# Arabidopsis thaliana AHL14 (AT-hook motif nuclear-localized protein 14)

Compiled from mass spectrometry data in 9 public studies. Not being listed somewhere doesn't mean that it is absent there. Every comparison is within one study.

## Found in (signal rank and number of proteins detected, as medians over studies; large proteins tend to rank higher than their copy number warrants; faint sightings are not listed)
- mature pollen; no. 1200 of 3700 (1 study)
- whole plant; no. 2300 of 10000 (1 study)
- seedling; no. 2500 of 5800 (2 studies, 1600 to 3400)
- seed; no. 3400 of 7800 (1 study)

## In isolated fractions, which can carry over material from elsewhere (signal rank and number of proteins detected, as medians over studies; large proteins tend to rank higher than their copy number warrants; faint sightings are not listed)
- leaf nuclei, nuclear extract; no. 430 of 1600 (1 study)

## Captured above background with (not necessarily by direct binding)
- PININ-TurboID vs TurboID-YFP control [streptavidin pull-downs from 10-day-old Arabidopsis thaliana seedlings]: 4-fold (n=3)
- RGA-TurboID pull-down vs GFP-TurboID control [streptavidin pull-downs from Arabidopsis thaliana seedlings expressing RGA-TurboID vs streptavidin pull-downs from Arabidopsis thaliana seedlings expressing GFP-TurboID]: 2.4-fold (n=3)
- ACINUS-VENUS-TurboID pull-down vs YFP-TurboID control pull-down [anti-GFP pull-downs from nucleus-enriched extracts of 10-day-old Arabidopsis thaliana seedlings]: quantified only in ACINUS bait (n=3)